Caenorhabditis elegans Very-long-chain (3R)-3-hydroxyacyl-CoA dehydratase hpo-8 (hpo-8) [O17040]

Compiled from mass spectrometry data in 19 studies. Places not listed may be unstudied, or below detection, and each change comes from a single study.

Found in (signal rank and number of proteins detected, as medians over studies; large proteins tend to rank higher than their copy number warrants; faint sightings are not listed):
* gravid adult — rank 380 of 3400 (1 study)
* intestine — rank 540 of 2100 (1 study)
* whole body — rank 1100 of 5200 (5 studies, 610 to 1800)
* whole organism — rank 1200 of 5200 (2 studies, 350 to 1900)
* whole animal — rank 1500 of 5500 (2 studies, 1300 to 1800)
* larva — rank 1300 of 3300 (1 study)
* L4 larva — rank 1800 of 6000 (1 study)
* young adult — rank 2000 of 5200 (2 studies, 1900 to 2100)
* dauer larva — rank 1600 of 3100 (1 study)

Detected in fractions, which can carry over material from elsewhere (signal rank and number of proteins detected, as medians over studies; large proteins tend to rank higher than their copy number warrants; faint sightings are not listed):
* L4 larva, mitochondria — rank 710 of 5900 (1 study)

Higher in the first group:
* whole adult C. elegans worms; daf-2(e1370) vs wild type, both at day 15 of adulthood: 1.8x (n=4)

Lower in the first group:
* insoluble protein aggregates from Caenorhabditis elegans; day 6 vs day 0, wild type: 2x (n=3)
* insoluble fraction of lysate from non-synchronized hsp-17 deletion Caenorhabditis elegans heated at 37 °C; added Sip1 vs no added chaperone: 3.1x (n=4)
* whole adult C. elegans worms; day 15 vs day 1 of adulthood, wild type: 3.1x (n=4)
* whole adult Caenorhabditis elegans worms fed E. coli HT115; adult day 12 vs adult day 2, both control RNAi: 3x (n=5)
* whole wild-type Caenorhabditis elegans worms grown on E. coli; metformin (100 mM) vs untreated, in wild-type worms: 1.6x (n=3)

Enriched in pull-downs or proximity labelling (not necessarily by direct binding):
* anti-GFP pull-downs from adult Caenorhabditis elegans; ATG-18::GFP pull-down in wild-type vs N2 without GFP: quantified only in ATG-18 wild-type (n=3)
* anti-GFP immunoprecipitates from Caenorhabditis elegans animals; ENDU-2::EGFP pull-down vs control pull-down: quantified only in ENDU-2 IP (n=2)
* streptavidin pull-downs from young adult Caenorhabditis elegans with transgenes expressed in body wall muscle; UNC-45-miniTurbo proximity labelling vs UNC-45-FLAG negative control: quantified only in UNC-45 miniTurbo (n=5)

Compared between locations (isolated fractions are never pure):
* Caenorhabditis elegans; gonad vs intestine, single-worm tissue: 27x lower (n=6)
* Caenorhabditis elegans; gonad vs intestine, tissue pooled from five worms: 23x lower (n=4)